Capn11 Calpain-11 in Mus musculus

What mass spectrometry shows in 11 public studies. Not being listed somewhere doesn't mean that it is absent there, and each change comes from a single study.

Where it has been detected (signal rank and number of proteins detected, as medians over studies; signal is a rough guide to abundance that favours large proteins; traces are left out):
* cortical GFP-negative cells; #650 of 3200 (1 study)
* round spermatids; #1000 of 6100 (2 studies, 1000 to 1100)
* sperm; #1500 of 4200 (3 studies, 1200 to 2000)
* testis; #2100 of 5500 (4 studies, 1900 to 2600)

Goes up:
* early diplotene vs late pachytene spermatocytes, in sorted male germ cells from mouse testis: 2.4× (n=3)

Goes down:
* Mov10l1 conditional knockout vs littermate control, in testes of adult mice: 2.5× (n=5)
* NHWD870 (4 mg/kg, 3 weeks) vs untreated, in testis of six-week-old male C57 mice: 1.4× (n=3)

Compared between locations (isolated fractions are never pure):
* GFP-positive interneurons vs GFP-negative cells, both from sham mice, in Mus musculus: 3.5× higher (n=6)